== Mical1 – [F-actin]-monooxygenase MICAL1 in Mus musculus (entries 1 to 154 of 309) ==

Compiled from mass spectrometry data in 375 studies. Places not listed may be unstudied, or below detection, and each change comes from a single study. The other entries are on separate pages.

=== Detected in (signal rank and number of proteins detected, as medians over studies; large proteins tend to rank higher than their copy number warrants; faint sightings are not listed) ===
  nucleus pulposus  #420 of 4300 (1 study)
  alveolar macrophages  #520 of 4000 (1 study)
  natural killer cells  #590 of 4600 (2 studies, 520 to 660)
  B cells  #700 of 6000 (3 studies, 700 to 1100)
  mast cells  #740 of 6600 (1 study)
  lung neutrophils  #590 of 4000 (2 studies, 350 to 840)
  Th2 cells  #790 of 7200 (2 studies, 680 to 900)
  spleen B cells  #790 of 5900 (2 studies, 760 to 810)
  bone marrow inflammatory monocytes  #850 of 6700 (1 study)
  cortical astrocytes  #850 of 6500 (1 study)
  naive CD4+ T cells  #660 of 3800 (3 studies, 660 to 2100)
  cytotoxic T cells  #890 of 6600 (5 studies, 800 to 1400)
  activated B cells  #990 of 7800 (2 studies, 710 to 1300)
  activated CD4+ T cells  #800 of 4600 (2 studies, 660 to 940)
  γδT17 cells  #920 of 6100 (1 study)
  femur  #960 of 6200 (1 study)
  T cells  #880 of 5100 (4 studies, 710 to 1300)
  sciatic nerve  #920 of 5500 (6 studies, 570 to 1800)
  bone marrow neutrophils  #800 of 4000 (3 studies, 390 to 880)
  B16 cells  #940 of 5600 (1 study)
  small intestine  #980 of 6000 (2 studies, 920 to 1000)
  thoracic aorta  #1100 of 7900 (1 study)
  Hoxb8-derived neutrophils  #840 of 3900 (1 study)
  pelvis  #1000 of 6100 (1 study)
  naive CD8+ T cells  #930 of 4700 (2 studies, 850 to 1000)
  embryo head  #1200 of 7400 (1 study)
  AML cells  #1000 of 5600 (1 study)
  superior mesenteric artery  #710 of 2400 (1 study)
  induced regulatory T cells  #880 of 3800 (1 study)
  intestine  #1300 of 7600 (3 studies, 470 to 2100)
  MutuDC cells  #1200 of 6400 (1 study)
  activated splenocytes  #1000 of 5000 (1 study)
  spleen  #1200 of 6600 (11 studies, middle half 920 to 1500)
  thymus  #1300 of 7800 (3 studies, 820 to 1300)
  aorta  #950 of 4000 (4 studies, 720 to 1300)
  lymph node T cells  #1300 of 7000 (1 study)
  anterior presomitic mesoderm  #1300 of 7500 (1 study)
  forearm bone  #1200 of 6400 (1 study)
  Th17 cells  #1000 of 4600 (2 studies, 1000 to 1100)
  dorsal root ganglion  #1400 of 7900 (3 studies, 1300 to 1500)
  bone marrow-derived dendritic cells  #850 of 2900 (2 studies, 800 to 900)
  CD8+ T cells  #1300 of 6500 (14 studies, middle half 920 to 1500)
  jejunum  #1100 of 4500 (4 studies, 470 to 1800)
  leukemia stem cells  #1300 of 6100 (2 studies, 720 to 1800)
  skin fibroblasts  #1200 of 5400 (1 study)
  fibroblasts  #1500 of 7900 (1 study)
  spinal cord macrophages  #1500 of 8400 (1 study)
  somites  #1500 of 7500 (1 study)
  C2C12 cells  #1300 of 6100 (2 studies)
  spleen T cells  #1000 of 3300 (1 study)
  bone marrow-derived dendritic cells (Mus musculus with Murine coronavirus)  #870 of 2600 (1 study)
  calvaria  #1200 of 4600 (1 study)
  marginal zone B cells  #1200 of 4900 (1 study)
  peritoneal mast cells  #1200 of 4700 (1 study)
  splenic marginal zone B cells  #1300 of 4900 (1 study)
  bone marrow-derived macrophages  #1400 of 5600 (8 studies, middle half 1100 to 1600)
  bone marrow pro/pre-B cells  #1200 of 4200 (1 study)
  Hoxb8 progenitor cells  #1300 of 4800 (1 study)
  lineage-negative bone marrow cells  #1200 of 4000 (1 study)
  glomeruli  #1900 of 9700 (1 study)
  CD4+ T cells  #1600 of 7100 (7 studies, 650 to 1900)
  large intestine  #1700 of 7300 (1 study)
  colon (Mus musculus with Citrobacter rodentium)  #1400 of 4700 (1 study)
  Ba/F3 cells  #1400 of 4900 (1 study)
  T-cell blasts  #1300 of 4100 (1 study)
  posterior presomitic mesoderm  #1800 of 7400 (1 study)
  B16-F10 cells  #1800 of 7400 (1 study)
  blood progenitor cells  #1900 of 8300 (1 study)
  blood basophils  #1300 of 3700 (1 study)
  back skin dermis  #910 of 1900 (1 study)
  bone marrow monocytes  #1400 of 4100 (1 study)
  cancer-associated fibroblasts  #1600 of 5500 (1 study)
  ileum  #1700 of 6100 (1 study)
  bone marrow  #1500 of 4400 (4 studies, 1100 to 2400)
  Hoxb8-FL cells  #1100 of 2600 (1 study)
  embryonic fibroblasts  #1800 of 6400 (19 studies, middle half 1400 to 2200)
  spermatogonia  #1900 of 7300 (1 study)
  peritoneal exudate cells  #1600 of 4700 (1 study)
  immortalized bone marrow-derived macrophages  #1600 of 5100 (3 studies, 1500 to 1900)
  cardiac outflow tract  #1800 of 6200 (1 study)
  ear dermis  #1000 of 2000 (1 study)
  paw skin  #2000 of 6900 (2 studies, 1700 to 2300)
  heart left ventricle  #1700 of 5100 (2 studies, 1600 to 1800)
  CGR8 cells  #1800 of 6000 (1 study)
  IMG microglial cells  #2100 of 7700 (2 studies)
  pre-B cells  #1300 of 3000 (2 studies, 1100 to 1600)
  small intestine epithelium  #1600 of 4200 (2 studies, 1300 to 1800)
  blood myeloid cells  #1900 of 6000 (1 study)
  cultured microglia  #2100 of 7000 (1 study)
  hematopoietic progenitor cells  #2000 of 6600 (1 study)
  peripheral nerve  #1300 of 2900 (1 study)
  stomach  #2200 of 7700 (3 studies, 1500 to 2800)
  pericytes  #1800 of 5000 (1 study)
  monocytic MDSCs  #1100 of 1900 (1 study)
  aortic arch  #1100 of 1900 (2 studies, 840 to 1400)
  granulosa cells  #1400 of 3200 (1 study)
  liver-recruited macrophages  #1700 of 4600 (1 study)
  synovial fluid  #1100 of 2000 (1 study)
  kidney glomerulus  #2400 of 8800 (1 study)
  lung tumor  #1800 of 5000 (2 studies, 1100 to 2500)
  fetal liver HSPCs  #1600 of 3800 (1 study)
  tenocytes  #2100 of 6200 (1 study)
  mesangial cells  #1600 of 3500 (1 study)
  colon  #1800 of 4400 (8 studies, middle half 1500 to 2600)
  aortic root  #1300 of 2400 (1 study)
  lung  #2000 of 5700 (17 studies, middle half 1400 to 2200)
  NSC-34 cells  #2200 of 6300 (1 study)
  intestinal crypts  #1700 of 3800 (2 studies, 1100 to 2200)
  MH22a cells  #2200 of 6300 (1 study)
  BMA3.1A7 cells  #2100 of 5500 (1 study)
  cecal submucosal edema  #1300 of 2100 (1 study)
  distal colon  #2200 of 6000 (1 study)
  cardiac endothelial cells  #1300 of 2100 (1 study)
  cerebral microvessels  #1400 of 2300 (1 study)
  splenic red pulp macrophages  #2300 of 6400 (1 study)
  lung fibroblasts  #2400 of 7100 (1 study)
  GT1-7 cells  #1800 of 3700 (1 study)
  preosteoclasts  #2200 of 5600 (1 study)
  quadriceps muscle  #1900 of 4000 (1 study)
  subcutaneous white adipose tissue  #2300 of 6100 (3 studies, 2000 to 2800)
  tail tendon  #1400 of 2300 (1 study)
  bone marrow-derived macrophages (Mus musculus with Mycobacterium avium)  #1400 of 2100 (1 study)
  head  #2300 of 5800 (1 study)
  forebrain  #2700 of 7600 (1 study)
  kidney abscess (Mus musculus with Staphylococcus aureus)  #1400 of 2100 (1 study)
  proximal colon  #2400 of 5900 (1 study)
  neuroblastoma tumor  #2800 of 8200 (2 studies, 2800 to 2900)
  lymph node fibroblastic reticular cells  #1600 of 2800 (1 study)
  colon epithelial cells  #2600 of 6800 (3 studies, 1500 to 3700)
  colon epithelium (Mus musculus with Citrobacter rodentium)  #2500 of 6300 (1 study)
  intestinal organoids  #2100 of 4600 (3 studies, 1300 to 2500)
  activated T cells  #1500 of 2300 (1 study)
  C2C12 myotubes  #1900 of 3700 (4 studies, 1600 to 2600)
  gonadal white adipocytes  #2800 of 7600 (1 study)
  neocortex  #2300 of 5100 (1 study)
  embryo  #2500 of 5700 (1 study)
  tendon  #2000 of 3600 (1 study)
  midbrain  #2400 of 5100 (1 study)
  striatum  #2800 of 7000 (2 studies, 2500 to 3100)
  testis  #3300 of 9600 (2 studies, 1700 to 5000)
  astrocytes  #2800 of 6800 (2 studies, 2500 to 3200)
  macrophages  #2500 of 5500 (2 studies, 2100 to 2900)
  calvarial osteoblasts  #2400 of 4800 (1 study)
  muscle stem cells  #2600 of 5900 (2 studies, 1600 to 3600)
  forepaw  #2100 of 3500 (1 study)
  retinal progenitor cells  #2400 of 4700 (1 study)
  gonadal adipose tissue  #2800 of 6400 (1 study)
  ovary  #2900 of 6900 (2 studies, 2800 to 3000)
  MEF cells  #2500 of 5100 (1 study)
  spermatocytes  #3000 of 7000 (1 study)
  cecum  #2300 of 4200 (1 study)
  microglia  #2900 of 6300 (7 studies, 1400 to 4100)
  glomerulus  #2900 of 6200 (2 studies, 2200 to 3600)
  mammary xenograft tumor (Homo sapiens with Mus musculus)  #3300 of 8300 (1 study)